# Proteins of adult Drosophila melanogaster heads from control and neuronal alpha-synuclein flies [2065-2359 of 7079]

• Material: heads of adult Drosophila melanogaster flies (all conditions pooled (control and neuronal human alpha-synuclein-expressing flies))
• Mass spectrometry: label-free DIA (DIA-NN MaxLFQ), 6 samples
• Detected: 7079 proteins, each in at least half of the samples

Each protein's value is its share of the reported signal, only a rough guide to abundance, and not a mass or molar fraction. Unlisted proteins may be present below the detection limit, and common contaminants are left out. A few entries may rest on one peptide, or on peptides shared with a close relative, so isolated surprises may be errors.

• AT21555p (Lfg) | 57 ppm
• Immediate early response 3-interacting protein 1 (Dmel\CG32069) | 57 ppm
• Signal recognition particle receptor subunit beta (SrpRbeta) | 57 ppm
• Zinc finger CCCH domain-containing protein 15 homolog (CG8635) | 57 ppm
• RH61964p (Dmel\CG11147) | 57 ppm
• GEO01111p1 (SkpA) | 57 ppm
• Sex-regulated protein janus-A (janA) | 57 ppm
• LD23667p (Syx7) | 57 ppm
• Zinc carboxypeptidase A 1 (Dmel\CG4408) | 57 ppm
• FI02944p (Dmel\CG12926) | 57 ppm
• SD07518p (Spp) | 57 ppm
• Cytoplasmic phosphatidylinositol transfer protein 1 (rdgBbeta) | 57 ppm
• Pyridoxal phosphate homeostasis protein (Dmel\CG1983) | 57 ppm
• Center divider, isoform A (cdi) | 57 ppm
• Protein rogdi (rogdi) | 57 ppm
• Programmed cell death protein 4 (Pdcd4) | 57 ppm
• Probable phosphorylase b kinase regulatory subunit beta (CG8475) | 56 ppm
• Pre-mRNA processing factor 8 (Prp8) | 56 ppm
• Exportin-2 (Cse1) | 56 ppm
• Uninflatable, isoform C (uif) | 56 ppm
• Protein movement modulator (Motor) | 56 ppm
• Cytoplasmic FMR1-interacting protein (Cyfip) | 56 ppm
• Phosphoacetylglucosamine mutase (nst) | 56 ppm
• Membrane-associated protein Hem (Hem) | 56 ppm
• GH21176p (Hyccin) | 56 ppm
• RuvB-like helicase 2 (rept) | 56 ppm
• Large ribosomal subunit protein mL54 (mRpL54) | 56 ppm
• Flapper, isoform A (Dmel\CG11073) | 56 ppm
• Hydroxymethylglutaryl-CoA lyase (Hmgcl) | 56 ppm
• Uncharacterized protein, isoform A (Dmel\CG10226) | 56 ppm
• GH14779p (Dmel\CG7054) | 56 ppm
• U5 small nuclear ribonucleoprotein 200 kDa helicase (Brr2) | 56 ppm
• IP13529p (anon-21Cb) | 56 ppm
• Anamorsin homolog (CIAPIN1) | 56 ppm
• RH45712p (dokb) | 56 ppm
• MIP05841p (Tdc2) | 56 ppm
• Uncharacterized protein, isoform G (Dmel\CG9813) | 56 ppm
• RH68528p (BcDNA:RH68528) | 56 ppm
• Nucleoporin seh1 (Nup44A) | 56 ppm
• Transport and Golgi organization protein 1 (Tango1) | 56 ppm
• Neutral ceramidase (CDase) | 55 ppm
• COP9 signalosome complex subunit 4 (CSN4) | 55 ppm
• GDP-fucose protein O-fucosyltransferase 1 (O-fut1) | 55 ppm
• Limpet, isoform K (Lmpt) | 55 ppm
• Serine protease inhibitor 42Dd (Spn42Dd) | 55 ppm
• Uncharacterized protein (BcDNA:RE21592) | 55 ppm
• GH08677p (nmd) | 55 ppm
• Nucleolar protein 56 (Nop56) | 55 ppm
• PCI domain-containing protein 2 homolog (PCID2) | 55 ppm
• COP9 signalosome complex subunit 3 (CSN3) | 55 ppm
• Serine/arginine-rich splicing factor x16 (x16) | 55 ppm
• Cyclin Y, isoform A (CycY) | 55 ppm
• Klingon (klg) | 55 ppm
• Xaa-Pro aminopeptidase ApepP (ApepP) | 55 ppm
• Leucokinin (Lk) | 55 ppm
• DnaJ homolog, isoform C (DnaJ-H) | 54 ppm
• Probable prefoldin subunit 5 (Pfdn5) | 54 ppm
• UPAR/Ly6 domain-containing protein qvr (qvr) | 54 ppm
• Probable peptidyl-tRNA hydrolase 2 (CG1307) | 54 ppm
• Ribulose-phosphate 3-epimerase (Rpe) | 54 ppm
• Nitrilase and fragile histidine triad fusion protein NitFhit (NitFhit) | 54 ppm
• Glutathione S transferase O1 (GstO1) | 54 ppm
• C12.2, isoform B (c12.2) | 54 ppm
• Inosine triphosphate pyrophosphatase (CG8891) | 54 ppm
• GH07711p (sds22) | 54 ppm
• Uncharacterized protein, isoform D (CG17277) | 54 ppm
• Homogentisate 1,2-dioxygenase (Hgd) | 54 ppm
• GEO07678p1 (Npc2b) | 54 ppm
• G protein alpha i subunit (Galphai) | 54 ppm
• Actin-related protein 2/3 complex subunit 3 (Arpc3A) | 54 ppm
• C11.1, isoform A (c11.1) | 54 ppm
• Small ribosomal subunit protein mS29 (mRpS29) | 54 ppm
• Transporter (Dmel\CG10804) | 54 ppm
• Epoxide hydrolase (Jheh3) | 54 ppm
• Synaptobrevin (Syb) | 53 ppm
• Venom dipeptidyl peptidase 4 (ome) | 53 ppm
• Ced-12 (Ced-12) | 53 ppm
• Eukaryotic translation initiation factor 5 (eIF5) | 53 ppm
• FI15274p1 (CG8446-RE) | 53 ppm
• FI18813p1 (Syt4) | 53 ppm
• Secretory 24AB, isoform A (Sec24AB) | 53 ppm
• Cysteine and histidine-rich domain-containing protein morgana (mora) | 53 ppm
• General vesicular transport factor p115 (p115) | 53 ppm
• Numb-associated kinase, isoform A (Nak) | 53 ppm
• Uncharacterized protein, isoform A (Dmel\CG33170) | 53 ppm
• Inositol 1,4,5-trisphosphate receptor (Itpr) | 53 ppm
• BcDNA.GH07269 (Dmel\CG31705) | 53 ppm
• FI03653p (Dmel\CG6230) | 53 ppm
• Krueppel target at 95D, isoform A (KrT95D) | 53 ppm
• DnaJ homolog l(2)tid, mitochondrial (l(2)tid) | 53 ppm
• PTB domain-containing adapter protein ced-6 (ced-6) | 53 ppm
• RH09039p (Dmel\CG14591) | 53 ppm
• Cystathionine beta-synthase (Cbs) | 53 ppm
• UPAR/Ly6 domain-containing protein cold (cold) | 53 ppm
• GH14561p (Vps24) | 53 ppm
• Nuclear pore complex protein Nup98-Nup96 (Nup98-96) | 53 ppm
• Signal recognition particle subunit SRP72 (Srp72) | 52 ppm
• GH12701p (CG13256) | 52 ppm
• Ras-related protein Rab-30 (Rab30) | 52 ppm
• Uncharacterized protein, isoform B (CG32543) | 52 ppm
• Ubiquitin-conjugating enzyme E2-22 kDa (Ubc4) | 52 ppm
• Uncharacterized protein, isoform A (Dmel\CG16826) | 52 ppm
• IP12392p (Dmel\CG31436) | 52 ppm
• Ubiquinol-cytochrome c reductase complex assembly factor 1 (Uqcc1) | 52 ppm
• Mitochondrial ribosomal protein S23 (mRpS23) | 52 ppm
• Secretory 16, isoform I (Sec16) | 52 ppm
• Dual specificity mitogen-activated protein kinase kinase dSOR1 (Dsor1) | 52 ppm
• FAM172 family protein homolog CG10038 (CG10038) | 52 ppm
• Transcription elongation factor SPT5 (Spt5) | 52 ppm
• Nicalin (Q9VKZ7_DROME) | 52 ppm
• Angiotensin-converting enzyme (Ance) | 52 ppm
• LD27406p (Dmel\CG8531) | 52 ppm
• Serine/threonine-protein kinase tricornered (trc) | 52 ppm
• Glycerol-3-phosphate acyltransferase 4, isoform D (Gpat4) | 52 ppm
• Dolichyl-diphosphooligosaccharide--protein glycosyltransferase subunit DAD1 (Dad1) | 52 ppm
• Serine/threonine-protein kinase Genghis Khan (gek) | 52 ppm
• Uncharacterized protein, isoform O (CG6108) | 52 ppm
• Small ribosomal subunit protein mS39 (Ptcd3) | 52 ppm
• EF-hand domain-containing protein D2 homolog (Swip-1) | 52 ppm
• Malectin domain-containing protein (Dmel\CG9257) | 52 ppm
• Metallophosphoesterase, isoform E (Mppe) | 52 ppm
• Not1, isoform H (Not1) | 52 ppm
• GH28721p (Dmel\CG9451) | 52 ppm
• GH19557p (Dmel\CG42371) | 52 ppm
• Ubiquitin carboxyl-terminal hydrolase (Uch) | 52 ppm
• DNA replication-related element factor, isoform A (Dref) | 52 ppm
• LD39232p2 (Dmel\CG43346) | 51 ppm
• LD40224p (Grx3) | 51 ppm
• Cytochrome b5-related protein (Dmel\CG17928) | 51 ppm
• Ubiquitin carboxyl-terminal hydrolase 30 homolog (Usp30) | 51 ppm
• GH16847p (Tbc1d8-9) | 51 ppm
• RH26557p (Dmel\CG11211) | 51 ppm
• Phenoloxidase-activating factor 2 (Sph242) | 51 ppm
• GH10249p (Vmat) | 51 ppm
• Oxysterol-binding protein (Dmel\CG1513) | 51 ppm
• Hig-anchoring scaffold protein, isoform G (Hasp) | 51 ppm
• Rho GTPase activating protein at 15B, isoform C (RhoGAP15B) | 51 ppm
• I[[h]] channel, isoform E (Ih) | 51 ppm
• FI05810p (Dmel\CG6356) | 51 ppm
• Lysine-specific demethylase 5 (Kdm5) | 51 ppm
• GEO08227p1 (Npc2h) | 51 ppm
• Transmembrane protein 70 homolog, mitochondrial (Tmem70) | 51 ppm
• Gram-negative bacteria-binding protein 3 (GNBP3) | 51 ppm
• Tumor suppressor protein 101 (TSG101) | 51 ppm
• Adherens junction protein p120 (p120ctn) | 51 ppm
• RE33981p (anon-EST:Posey268) | 51 ppm
• Cullin 2, isoform A (Cul2) | 51 ppm
• H/ACA ribonucleoprotein complex subunit 1 (Gar1) | 51 ppm
• Mitochondrial import inner membrane translocase subunit Tim16 (blp) | 51 ppm
• AT13091p (rngo) | 51 ppm
• Double hit, isoform B (Dhit) | 50 ppm
• Yip1d-interacting factor 1, isoform C (Yif1) | 50 ppm
• LD27203p (Vajk4) | 50 ppm
• Asparagine synthetase [glutamine-hydrolyzing] (AsnS) | 50 ppm
• RE14195p (Dmel\CG6225) | 50 ppm
• LP21163p (RSG7) | 50 ppm
• BCL2-associated athanogene 6 (clone) | 50 ppm
• Putative inactive tyrosine-protein kinase Wsck (Wsck) | 50 ppm
• Protein crumbs (crb) | 50 ppm
• Venom dipeptidyl peptidase 4 (Dmel\CG11319) | 50 ppm
• Pummelig, isoform A (puml) | 50 ppm
• WD repeat-containing protein 20 homolog (Wdr20) | 50 ppm
• GEO08203p1 (Dmel\CG6870) | 50 ppm
• DDB1- and CUL4-associated factor 12 homolog (DCAF12) | 50 ppm
• Splicing factor 3B subunit 3 (Sf3b3) | 50 ppm
• Adaptor protein complex 1, mu subunit (AP-1mu) | 50 ppm
• H/ACA ribonucleoprotein complex subunit 4 (Nop60B) | 50 ppm
• FI09636p (Dmel\CG17224) | 50 ppm
• Uncharacterized protein, isoform E (CG31149) | 50 ppm
• UDP-glucuronosyltransferase (Ugt36D1) | 50 ppm
• Acylphosphatase-2 (Acyp2) | 50 ppm
• LD33695p (pins) | 50 ppm
• Phosphatidylserine synthase (Pss) | 50 ppm
• Caprin homolog (Capr) | 50 ppm
• TBC1 domain family member 30 (CG3996) | 50 ppm
• Carnitine O-octanoyltransferase, isoform A (CROT) | 50 ppm
• LD25575p (P58IPK) | 50 ppm
• Carboxylic ester hydrolase (alpha-Est8) | 49 ppm
• Cyclic AMP response element-binding protein B (CrebB) | 49 ppm
• Myosin binding subunit, isoform O (Mbs) | 49 ppm
• Ketimine reductase mu-crystallin (Dmel\CG4872) | 49 ppm
• U6 snRNA-associated Sm-like protein LSm6 (Dmel\CG9344) | 49 ppm
• Zinc finger protein-like 1 homolog (CG5382) | 49 ppm
• Large ribosomal subunit protein uL24m (mRpL24) | 49 ppm
• Sodium- and chloride-dependent GABA transporter ine (ine) | 49 ppm
• ATP-dependent zinc metalloprotease YME1L (YME1L) | 49 ppm
• Transcription elongation factor S-II (TfIIS) | 49 ppm
• Flightin (fln) | 49 ppm
• Lamin-B receptor (LBR) | 49 ppm
• Midasin (Dmel\CG13185) | 49 ppm
• Exocyst complex component 8 (Exo84) | 49 ppm
• Ragulator complex protein LAMTOR3 homolog (Lamtor3) | 49 ppm
• Arylalkylamine N-acetyltransferase-like 7, isoform A (AANATL7) | 49 ppm
• GH05102p (CT10168) | 49 ppm
• Proteasome subunit beta type-3 (Prosbeta3) | 49 ppm
• Cell cycle control protein 50A (CDC50) | 49 ppm
• Complex I-MWFE (ND-MWFE) | 49 ppm
• MAP kinase kinase 4, isoform A (Mkk4) | 49 ppm
• Enoyl-CoA delta isomerase 1, mitochondrial (Dmel\CG4592) | 49 ppm
• LD23870p (RnpS1) | 49 ppm
• Potassium voltage-gated channel protein Shal (Shal) | 49 ppm
• Fatty acyl-CoA reductase (CG18680) | 49 ppm
• GH09380p1 (Dmel\CG42376) | 49 ppm
• Single-stranded DNA-binding protein, mitochondrial (mtSSB) | 49 ppm
• MTOR-associated protein MEAK7 (Dmel\CG5149) | 49 ppm
• SCaMC | 49 ppm
• Ubiquinone biosynthesis monooxygenase COQ6, mitochondrial (Coq6) | 49 ppm
• GEO02462p1 (CG31808-RC) | 49 ppm
• Piezo-type mechanosensitive ion channel component (Piezo) | 49 ppm
• E3 ubiquitin-protein ligase (Dmel\CG2681) | 48 ppm
• Mitochondrial pyruvate carrier 1 (Mpc1) | 48 ppm
• FI18193p1 (spdi) | 48 ppm
• Uncharacterized protein, isoform A (cg7903) | 48 ppm
• Paraplegin, isoform A (Spg7) | 48 ppm
• Tyrosine-protein phosphatase Lar (Lar) | 48 ppm
• Probable cytochrome P450 9h1 (Cyp9h1) | 48 ppm
• Elongation factor Ts, mitochondrial (mEFTs) | 48 ppm
• PHD finger protein 12 (PF1) | 48 ppm
• Dephosphocoenzyme A carrier, isoform A (DPCoAC) | 48 ppm
• Huntingtin, isoform A (htt) | 48 ppm
• Protein THEM6 (CG4666) | 48 ppm
• Melanization protease 1 (MP1) | 48 ppm
• ATP synthase F1 subunit epsilon (BcDNA:RE33866) | 48 ppm
• Molybdenum cofactor synthesis protein cinnamon (cin) | 48 ppm
• E3 ubiquitin-protein ligase Nedd-4 (Nedd4) | 48 ppm
• sn-1-specific diacylglycerol lipase ABHD11 (Dmel\CG2059) | 48 ppm
• Protein EFR3 homolog cmp44E (stmA) | 48 ppm
• Mitochondrial Rho GTPase (Miro) | 48 ppm
• Neprilysin-like 21 (Nepl21) | 48 ppm
• FI04408p (Rox8) | 48 ppm
• Protostome-specific GEF, isoform E (PsGEF) | 48 ppm
• Immune-induced peptides (IMPPP) | 48 ppm
• IP18706p (crhbp) | 48 ppm
• Pipsqueak, isoform O (psq) | 48 ppm
• Poly(U)-binding-splicing factor hfp (hfp) | 48 ppm
• Glutathione S transferase E2 (GstE2) | 47 ppm
• calcium/calmodulin-dependent protein kinase (Dmel\CG17698) | 47 ppm
• LD27581p (Syx13) | 47 ppm
• Protein mago nashi (mago) | 47 ppm
• Ran-binding proteins 9/10 homolog (RanBPM) | 47 ppm
• Aspartyl-tRNA synthetase, mitochondrial, isoform D (AspRS-m) | 47 ppm
• Leishmanolysin-like peptidase (Invadolysin) | 47 ppm
• Kurtz arrestin (krz) | 47 ppm
• Neural-cadherin (CadN) | 47 ppm
• Protein numb (numb) | 47 ppm
• Kugelkern, isoform A (kuk) | 47 ppm
• Glutamine--fructose-6-phosphate transaminase (isomerizing) (Gfat2) | 47 ppm
• Eukaryotic translation initiation factor 2B subunit delta, isoform A (eIF2Bdelta) | 47 ppm
• Alpha-methylacyl-CoA racemase, isoform A (Amacr) | 47 ppm
• Serine/threonine-protein phosphatase 2A activator (Ptpa) | 47 ppm
• GH14088p (Ser7) | 47 ppm
• Multiple C2 and transmembrane domain-containing protein (Mctp) | 47 ppm
• Glutathione S-transferase D2 (GstD2) | 47 ppm
• Guanine nucleotide exchange factor MSS4 homolog (strat) | 47 ppm
• Neuferricin homolog (CG12056) | 47 ppm
• LIM domain-containing protein (stck) | 47 ppm
• Tyrosine aminotransferase (Tat) | 47 ppm
• GH06923p (Reps) | 47 ppm
• Tousled-like kinase, isoform G (Tlk) | 47 ppm
• Glucose transporter type 1 (Glut1) | 47 ppm
• Phospholipid scramblase (scramb1) | 46 ppm
• Aromatic-L-amino-acid decarboxylase (Ddc) | 46 ppm
• Mitochondrial fission 1 protein (Fis1) | 46 ppm
• NF-kappa-B inhibitor cactus (cact) | 46 ppm
• O-acyltransferase (mdy) | 46 ppm
• Fas-associated factor 2, isoform A (Faf2) | 46 ppm
• Nuclear cap-binding protein subunit 1 (Cbp80) | 46 ppm
• Uncharacterized protein, isoform C (Dmel\CG10283) | 46 ppm
• NADH dehydrogenase [ubiquinone] 1 alpha subcomplex assembly factor 4 (NdufAF4) | 46 ppm
• CG7484 protein (Sep15) | 46 ppm
• Tyrosine-protein phosphatase 99A (Ptp99A) | 46 ppm
• Large ribosomal subunit protein uL23m (mRpL23) | 46 ppm
• Uncharacterized protein, isoform I (Dmel\CG8086) | 46 ppm
• BIR repeat containing ubiquitin-conjugating enzyme, isoform B (Bruce) | 46 ppm
• Lipase 4, isoform C (Lip4) | 46 ppm
• LP18071p (CG15347-RB) | 46 ppm
• Protein Turandot C (TotC) | 46 ppm
• 39S ribosomal protein L15, mitochondrial (mRpL15) | 46 ppm
• EG:80H7.2 protein (pck) | 46 ppm
• Homeobox protein cut (ct) | 46 ppm
• RNA-binding protein spenito (nito) | 46 ppm
• Glutamate--cysteine ligase (Gclc) | 46 ppm
• FI16515p1 (Syn2) | 46 ppm
• Uncharacterized protein, isoform A (Dmel\CG1344) | 46 ppm
• GH26459p (Dmel\CG5989) | 46 ppm
• Probable ubiquitin carboxyl-terminal hydrolase FAF (faf) | 46 ppm
• HMG-coA reductase degradation 3, isoform A (Hrd3) | 45 ppm
• LP05054p (Dmel\CG3702) | 45 ppm
• TRAF3-interacting protein 1 (IFT54) | 45 ppm
• Protein purity of essence (poe) | 45 ppm
• Elongator complex protein 5 (Elp5) | 45 ppm
• Activity-regulated cytoskeleton associated protein 1 (Arc1) | 45 ppm
• COP9 signalosome complex subunit 5 (CSN5) | 45 ppm
• Arouser, isoform A (aru) | 45 ppm
• U1 small nuclear ribonucleoprotein A (snf) | 45 ppm